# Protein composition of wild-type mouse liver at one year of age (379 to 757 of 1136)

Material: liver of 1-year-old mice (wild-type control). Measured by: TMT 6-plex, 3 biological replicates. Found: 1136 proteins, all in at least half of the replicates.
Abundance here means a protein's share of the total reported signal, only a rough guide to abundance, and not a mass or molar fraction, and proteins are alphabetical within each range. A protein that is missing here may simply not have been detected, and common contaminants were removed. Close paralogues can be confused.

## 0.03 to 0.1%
Aass (Alpha-aminoadipic semialdehyde synthase, mitochondrial); Acaa1a (3-ketoacyl-CoA thiolase A, peroxisomal); Acadvl (Very long-chain specific acyl-CoA dehydrogenase, mitochondrial); Acbd5 (Acyl-CoA-binding domain-containing protein 5); Acin1 (Apoptotic chromatin condensation inducer in the nucleus); Aco1 (Cytoplasmic aconitate hydratase); Acot1 (Acyl-coenzyme A thioesterase 1); Acp1 (Low molecular weight phosphotyrosine protein phosphatase); Acsl1 (Long-chain-fatty-acid--CoA ligase 1); Acsm1 (Acyl-coenzyme A synthetase ACSM1, mitochondrial); Acy1 (Aminoacylase-1); Ahsg (Alpha-2-HS-glycoprotein); Aimp1 (Aminoacyl tRNA synthase complex-interacting multifunctional protein 1); Akr7a2 (Aflatoxin B1 aldehyde reductase member 2); Aldh5a1 (Succinate-semialdehyde dehydrogenase, mitochondrial); Aldh7a1 (Alpha-aminoadipic semialdehyde dehydrogenase); Amdhd1 (Probable imidazolonepropionase); Anp32b (Acidic leucine-rich nuclear phosphoprotein 32 family member B); Anxa6 (Annexin A6); Anxa7 (Annexin A7); Arhgdia (Rho GDP-dissociation inhibitor 1); Arhgdib (Rho GDP-dissociation inhibitor 2); Bola1 (BolA-like protein 1).
Bphl (Serine hydrolase BPHL); Btf3 (Transcription factor BTF3); Btf3l4 (Transcription factor BTF3 homolog 4); Ca1 (Carbonic anhydrase 1); Calu (Calumenin); Caprin1 (Caprin-1); Cast (Calpastatin); Cbs (Cystathionine beta-synthase); Cct3 (T-complex protein 1 subunit gamma); Cct4 (T-complex protein 1 subunit delta); Cct6a (T-complex protein 1 subunit zeta); Cct8 (T-complex protein 1 subunit theta); Ces1c (Carboxylesterase 1C); Ces3a (Carboxylesterase 3A); Cfh (Complement factor H); Cfl2 (Cofilin-2); Chchd3 (Coiled-coil-helix-coiled-coil-helix domain-containing protein 3, mitochondrial); Chil4 (Chitinase-like protein 4); Chmp4b (Charged multivesicular body protein 4b); Clint1 (Clathrin interactor 1); Clu (Clusterin); Clybl (Citramalyl-CoA lyase, mitochondrial); Cndp2 (Cytosolic non-specific dipeptidase).
Cnpy2 (Protein canopy homolog 2); Coasy (Bifunctional coenzyme A synthase); Comt (Catechol O-methyltransferase); Cpox (Oxygen-dependent coproporphyrinogen-III oxidase, mitochondrial); Cpq (Carboxypeptidase Q); Cth (Cystathionine gamma-lyase); Ctsb (Cathepsin B); Ctsz (Cathepsin Z); Dcxr (L-xylulose reductase); Ddx1 (ATP-dependent RNA helicase DDX1); Ddx3y (ATP-dependent RNA helicase DDX3Y); Denr (Density-regulated protein); Des (Desmin); Dhfr (Dihydrofolate reductase); Dnaja1 (DnaJ homolog subfamily A member 1); Dnajb11 (DnaJ homolog subfamily B member 11); Echdc3 (Enoyl-CoA hydratase domain-containing protein 3, mitochondrial); Eci1 (Enoyl-CoA delta isomerase 1, mitochondrial); Eef2 (Elongation factor 2); Efhd2 (EF-hand domain-containing protein D2); Ehhadh (Peroxisomal bifunctional enzyme); Eif1ax (Eukaryotic translation initiation factor 1A, X-chromosomal); Eif4a1 (Eukaryotic initiation factor 4A-I).
Epb4.1 (Protein Epb4.1); Erh (Enhancer of rudimentary homolog); Ethe1 (Persulfide dioxygenase ETHE1, mitochondrial); Fabp5 (Fatty acid-binding protein 5); Fam136a (Protein FAM136A); Fgg (Fibrinogen gamma chain); Fkbp2 (Peptidyl-prolyl cis-trans isomerase FKBP2); Fkbp4 (Peptidyl-prolyl cis-trans isomerase FKBP4); Ftcd (Formimidoyltransferase-cyclodeaminase); Fth1 (Ferritin heavy chain); Fus (RNA-binding protein FUS); Fxn (Frataxin, mitochondrial); G3bp2 (Ras GTPase-activating protein-binding protein 2); Gaa (Lysosomal alpha-glucosidase); Galk1 (Galactokinase); Galm (Galactose mutarotase); Gk (Glycerol kinase); Glod4 (Glyoxalase domain-containing protein 4); Glrx (Glutaredoxin-1); Glul (Glutamine synthetase); Glyat (Glycine N-acyltransferase); Gm11353 (40S ribosomal protein S8); Gm18025 (Uncharacterized protein).
Gm7729 (Uncharacterized protein); Gphn (Gephyrin); Gpt (Alanine aminotransferase 1); Grhpr (Glyoxylate reductase/hydroxypyruvate reductase); Gsr (Glutathione reductase, mitochondrial); Gstm2 (Glutathione S-transferase Mu 2); Gstm6 (Glutathione S-transferase Mu 6); Gstt1 (Glutathione S-transferase theta-1); Gstt2 (Glutathione S-transferase theta-2); H1-4 (Histone H1.4); H2-Q10 (H-2 class I histocompatibility antigen, Q10 alpha chain); H2az2 (Histone H2A.V); H4c1 (Histone H4); Hagh (Hydroxyacylglutathione hydrolase, mitochondrial); Hbb-b2 (Hemoglobin subunit beta-2); Hmgb1 (High mobility group protein B1); Hnrnpa0 (Heterogeneous nuclear ribonucleoprotein A0); Hnrnpab (Heterogeneous nuclear ribonucleoprotein A/B); Hnrnpc (Heterogeneous nuclear ribonucleoproteins C1/C2); Hnrnph1 (Heterogeneous nuclear ribonucleoprotein H); Hnrnpu (Heterogeneous nuclear ribonucleoprotein U); Hrg (Histidine-rich glycoprotein); Hspa4 (Heat shock 70 kDa protein 4).
Hspb8 (Heat shock protein beta-8); Hspg2 (Basement membrane-specific heparan sulfate proteoglycan core protein); Ighm (Immunoglobulin heavy constant mu); Iqgap2 (Ras GTPase-activating-like protein IQGAP2); Iscu (Iron-sulfur cluster assembly enzyme ISCU); Lcp1 (Plastin-2); Lonp1 (Lon protease homolog, mitochondrial); Lum (Lumican); Macroh2a1 (Core histone macro-H2A.1); Mbl2 (Mannose-binding protein C); Mbnl2 (Muscleblind-like protein 2); Mmut (Methylmalonyl-CoA mutase, mitochondrial); Mocs1 (Molybdenum cofactor biosynthesis protein 1); Mrps31 (Small ribosomal subunit protein mS31); Mtdh (Protein LYRIC); Mtpn (Myotrophin); Mvp (Major vault protein); Mycbp (c-Myc-binding protein); Myl12b (Myosin regulatory light chain 12B); Ndufa2 (NADH dehydrogenase [ubiquinone] 1 alpha subcomplex subunit 2); Ndufa6 (NADH dehydrogenase [ubiquinone] 1 alpha subcomplex subunit 6); Ndufb10 (NADH dehydrogenase [ubiquinone] 1 beta subcomplex subunit 10); Ndufs1 (NADH-ubiquinone oxidoreductase 75 kDa subunit, mitochondrial).
Ndufs5 (NADH dehydrogenase [ubiquinone] iron-sulfur protein 5); Ndufs6 (NADH dehydrogenase [ubiquinone] iron-sulfur protein 6, mitochondrial); Nucks1 (Nuclear ubiquitous casein and cyclin-dependent kinase substrate 1); Orm1 (Alpha-1-acid glycoprotein 1); Pacsin2 (Protein kinase C and casein kinase substrate in neurons protein 2); Pals2 (Protein PALS2); Pbld2 (Phenazine biosynthesis-like domain-containing protein 2); Pcbd2 (Pterin-4-alpha-carbinolamine dehydratase 2); Pcca (Propionyl-CoA carboxylase alpha chain, mitochondrial); Pdcd5 (Programmed cell death protein 5); Pdha1 (Pyruvate dehydrogenase E1 component subunit alpha, somatic form, mitochondrial); Pdia6 (Protein disulfide-isomerase A6); Pdxk (Pyridoxal kinase); Pecr (Peroxisomal trans-2-enoyl-CoA reductase); Pfdn1 (Prefoldin 1); Pgam1 (Phosphoglycerate mutase 1); Phyh (Phytanoyl-CoA dioxygenase, peroxisomal); Plin3 (Perilipin-3); Plpbp (Pyridoxal phosphate homeostasis protein); Ppif (Peptidyl-prolyl cis-trans isomerase F, mitochondrial); Ppp1r7 (Protein phosphatase 1 regulatory subunit 7); Prkar2a (Protein kinase, cAMP dependent regulatory, type II alpha); Psap (Sulfated glycoprotein 1).
Psma1 (Proteasome subunit alpha type-1); Psma2 (Proteasome subunit alpha type-2); Psma3 (Proteasome subunit alpha type-3); Psma5 (Proteasome subunit alpha type-5); Psma6 (Proteasome subunit alpha type-6); Psmb6 (Proteasome subunit beta type-6); Psmc1 (26S proteasome regulatory subunit 4); Psmd4 (26S proteasome non-ATPase regulatory subunit 4); Psmd9 (26S proteasome non-ATPase regulatory subunit 9); Psme1 (Proteasome activator complex subunit 1); Pter (N-acetyltaurine hydrolase); Ptges3 (Prostaglandin E synthase 3); Qprt (Nicotinate-nucleotide pyrophosphorylase [carboxylating]); Rab1b (Ras-related protein Rab-1B); Rack1 (Small ribosomal subunit protein RACK1); Ran (GTP-binding nuclear protein Ran); Ranbp1 (Ran-specific GTPase-activating protein); Reep6 (Receptor expression-enhancing protein 6); Rmdn3 (Regulator of microtubule dynamics protein 3); Rnh1 (Ribonuclease inhibitor); Rpl13 (Large ribosomal subunit protein eL13); Rpl17 (Large ribosomal subunit protein uL22); Rpl22 (Large ribosomal subunit protein eL22).
Rpl23 (Large ribosomal subunit protein uL14); Rpl26 (60S ribosomal protein L26); Rpl27 (Large ribosomal subunit protein eL27); Rpl31 (Large ribosomal subunit protein eL31); Rpl36a (Large ribosomal subunit protein eL42); Rpl38 (Large ribosomal subunit protein eL38); Rpl4 (Large ribosomal subunit protein uL4); Rps10 (Small ribosomal subunit protein eS10); Rps11 (Small ribosomal subunit protein uS17); Rps14 (Small ribosomal subunit protein uS11); Rps18 (40S ribosomal protein S18); Rps21 (Small ribosomal subunit protein eS21); Rps23 (Small ribosomal subunit protein uS12); Rps6 (Small ribosomal subunit protein eS6); Rps9 (Small ribosomal subunit protein uS4); Rtcb (RNA-splicing ligase RtcB homolog); RTRAF (RNA transcription, translation and transport factor protein); Sarnp (SAP domain-containing ribonucleoprotein); Scpep1 (Retinoid-inducible serine carboxypeptidase); Scrn2 (Secernin-2); Sec31a (Protein transport protein Sec31A); Sephs2 (Selenide, water dikinase 2); Sf1 (Splicing factor 1).
Sh3bgrl (Adapter Sh3bgrl); Snrnp70 (U1 small nuclear ribonucleoprotein 70 kDa); Snx2 (Sorting nexin-2); Snx3 (Sorting nexin 3); Sorbs1 (Sorbin and SH3 domain-containing protein 1); Sptbn1 (Spectrin beta chain, non-erythrocytic 1); Srsf6 (Serine/arginine-rich splicing factor 6); Srsf7 (Serine/arginine-rich splicing factor 7); Ssr1 (Translocon-associated protein subunit alpha); Stbd1 (Starch-binding domain-containing protein 1); Sucla2 (Succinate--CoA ligase [ADP-forming] subunit beta, mitochondrial); Sult1a1 (Sulfotransferase 1A1); Suox (Sulfite oxidase, mitochondrial); Tagln2 (Transgelin-2); Tgm2 (Protein-glutamine gamma-glutamyltransferase 2); Thrap3 (Thyroid hormone receptor-associated protein 3); Timm8a1 (Mitochondrial import inner membrane translocase subunit Tim8 A); Timm9 (Mitochondrial import inner membrane translocase subunit Tim9); Tjp1 (Tight junction protein 1); Tln1 (Talin-1); Tmod3 (Tropomodulin-3); Tmpo (Lamina-associated polypeptide 2, isoforms beta/delta/epsilon/gamma); Tmsb4x (Thymosin beta-4).
Tpm1 (Tropomyosin alpha-1 chain); Tpm3-rs7 (Tropomyosin 3, related sequence 7); Tpt1 (Translationally-controlled tumor protein); Txndc17 (Thioredoxin domain-containing protein 17); Txndc5 (Thioredoxin domain-containing protein 5); Txnl1 (Thioredoxin-like protein 1); Ube2n (Ubiquitin-conjugating enzyme E2 N); Ubqln1 (Ubiquilin-1); Ufm1 (Ubiquitin-fold modifier 1); Ugdh (UDP-glucose 6-dehydrogenase); Uso1 (General vesicular transport factor p115); Vps29 (Vacuolar protein sorting-associated protein 29); Ywhag (14-3-3 protein gamma).

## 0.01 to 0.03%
Aarsd1 (Alanyl-tRNA-editing protein Aarsd1); Acot13 (Acyl-coenzyme A thioesterase 13); Alad (Delta-aminolevulinic acid dehydratase); Aldh8a1 (2-aminomuconic semialdehyde dehydrogenase); Alyref (THO complex subunit 4); Anxa4 (Annexin); Aox3 (Aldehyde oxidase 3); Apeh (Acylamino-acid-releasing enzyme); Arpc5 (Actin-related protein 2/3 complex subunit 5); Atxn2 (Ataxin-2); Baat (Bile acid-CoA:amino acid N-acyltransferase); Ca5a (Carbonic anhydrase 5A, mitochondrial); Cacybp (Calcyclin-binding protein); Capzb (F-actin-capping protein subunit beta); Cavin1 (Caveolae-associated protein 1); Cavin2 (Caveolae-associated protein 2); Cbx3 (Cbx3 protein); Ccs (Copper chaperone for superoxide dismutase).
Cct5 (T-complex protein 1 subunit epsilon); Cdv3 (Protein CDV3); Ces2a (Pyrethroid hydrolase Ces2a); Clec4f (C-type lectin domain family 4 member F); Cnn3 (Calponin-3); Cnpy3 (Protein canopy homolog 3); Cobll1 (Cordon-bleu protein-like 1); Cpped1 (Serine/threonine-protein phosphatase CPPED1); Crk (Adapter molecule crk); Crkl (Crk-like protein); Ctss (Cathepsin S); Dazap1 (DAZ-associated protein 1); Dlg1 (Disks large homolog 1); Dnaja2 (DnaJ homolog subfamily A member 2); Dstn (Destrin); Eci2 (Enoyl-CoA delta isomerase 2); Eif2s2 (Eukaryotic translation initiation factor 2 subunit 2); Eif3i (Eukaryotic translation initiation factor 3 subunit I).
Eif4g1 (Eukaryotic translation initiation factor 4 gamma 1); Eif4h (Eukaryotic translation initiation factor 4H); Elavl1 (ELAV-like protein 1); Epb41l2 (Band 4.1-like protein 2); Eps15l1 (Epidermal growth factor receptor substrate 15-like 1); Erp44 (Endoplasmic reticulum resident protein 44); Fgb (Fibrinogen beta chain); Fkbp1a (Peptidyl-prolyl cis-trans isomerase FKBP1A); Gchfr (GTP cyclohydrolase 1 feedback regulatory protein); Gclm (Glutamate--cysteine ligase regulatory subunit); Glrx3 (Glutaredoxin-3); Gm2a (Ganglioside GM2 activator); Gm5428 (60S ribosomal protein L6); Gsn (Gelsolin); Gstk1 (Glutathione S-transferase kappa 1); Gstm7 (Glutathione S-transferase Mu 7); Hdhd3 (Haloacid dehalogenase-like hydrolase domain-containing protein 3); Hibch (3-hydroxyisobutyryl-CoA hydrolase, mitochondrial).
Hmgcl (Hydroxymethylglutaryl-CoA lyase, mitochondrial); Hmgn5 (High mobility group nucleosome-binding domain-containing protein 5); Hnrnpl (Heterogeneous nuclear ribonucleoprotein L); Hsd17b8 ((3R)-3-hydroxyacyl-CoA dehydrogenase); Hspa1a (Heat shock 70 kDa protein 1A); Hspb1 (Heat shock protein beta-1); Iah1 (Isoamyl acetate-hydrolyzing esterase 1 homolog); Idh3a (Isocitrate dehydrogenase [NAD] subunit alpha, mitochondrial); Kif13b (Protein Kif13b); Lgals9 (Galectin-9); Lrpprc (Leucine-rich PPR motif-containing protein, mitochondrial); Lrrfip1 (Leucine-rich repeat flightless-interacting protein 1); Luc7l2 (Putative RNA-binding protein Luc7-like 2); Mavs (Mitochondrial antiviral-signaling protein); Mecr (Enoyl-[acyl-carrier-protein] reductase, mitochondrial); Mia3 (Transport and Golgi organization protein 1 homolog); Mix23 (Protein MIX23); Mrpl40 (Large ribosomal subunit protein mL40).
Mtarc1 (Mitochondrial amidoxime-reducing component 1); Nadk2 (NAD kinase 2, mitochondrial); Naxe (NAD(P)H-hydrate epimerase); Ndufa5 (NADH dehydrogenase [ubiquinone] 1 alpha subcomplex subunit 5); Ndufs3 (NADH dehydrogenase [ubiquinone] iron-sulfur protein 3, mitochondrial); Nedd8 (Ubiquitin-like protein NEDD8); Nfu1 (NFU1 iron-sulfur cluster scaffold homolog, mitochondrial); Nnt (NAD(P) transhydrogenase, mitochondrial); Nt5c (5'(3')-deoxyribonucleotidase, cytosolic type); P01878 (Ig alpha chain C region); Pabpn1 (Polyadenylate-binding protein 2); Pcnp (PEST proteolytic signal-containing nuclear protein); Pdap1 (28 kDa heat- and acid-stable phosphoprotein); Pepd (Xaa-Pro dipeptidase); Pkm (Pyruvate kinase PKM); Psmb8 (Proteasome subunit beta type-8); Rbpms (RNA-binding protein with multiple splicing); Rex1bd (Required for excision 1-B domain-containing protein).
Rexo2 (Oligoribonuclease, mitochondrial); Rpl7 (Large ribosomal subunit protein uL30); Rpl8 (Large ribosomal subunit protein uL2); Rpl9-ps6; Rpn1 (Dolichyl-diphosphooligosaccharide--protein glycosyltransferase subunit 1); Rps16 (Small ribosomal subunit protein uS9); Rps26 (Small ribosomal subunit protein eS26); Rps28 (40S ribosomal protein S28); Sds (L-serine dehydratase/L-threonine deaminase); Sgta (Small glutamine-rich tetratricopeptide repeat-containing protein alpha); Shtn1 (Shootin-1); Snca (Alpha-synuclein); Snrpd2 (Small nuclear ribonucleoprotein Sm D2); Snx5 (Sorting nexin-5); Srp72 (Protein Srp72); Srrm1 (Serine/arginine repetitive matrix protein 1); Srsf5 (Serine/arginine-rich splicing factor 5); Stard10 (PCTP-like protein).
Stau1 (Double-stranded RNA-binding protein Staufen homolog 1); Stoml2 (Stomatin-like protein 2, mitochondrial); Tbca (Tubulin-specific chaperone A); Tbcel (Tubulin-specific chaperone cofactor E-like protein); Tcp1 (T-complex protein 1 subunit alpha); Tfg (Protein Tfg); Thtpa (Thiamine-triphosphatase); Timm8b (Mitochondrial import inner membrane translocase subunit Tim8 B); Tjp2 (Tight junction protein 2); Tnks1bp1 (182 kDa tankyrase-1-binding protein); Tpm2 (Tropomyosin beta chain); Tpp1 (Tripeptidyl-peptidase 1); Trap1 (Heat shock protein 75 kDa, mitochondrial); Tsc22d1 (TSC22 domain family protein 1); Ttc38 (Tetratricopeptide repeat protein 38); Tuba4a (Tubulin alpha-4A chain); Tubb2a (Tubulin beta-2A chain); Txndc12 (Thioredoxin domain-containing protein 12).
Txnrd2 (Thioredoxin reductase 2, mitochondrial); Uchl3 (Ubiquitin carboxyl-terminal hydrolase isozyme L3); Uqcrq (Cytochrome b-c1 complex subunit 8); Urad (2-oxo-4-hydroxy-4-carboxy-5-ureidoimidazoline decarboxylase); Vapa (Vesicle-associated membrane protein-associated protein A); Vcl (Vinculin); Vtn (Vitronectin); Yars1 (Tyrosine--tRNA ligase, cytoplasmic); Ywhah (14-3-3 protein eta); Zc3h15 (Zinc finger CCCH domain-containing protein 15).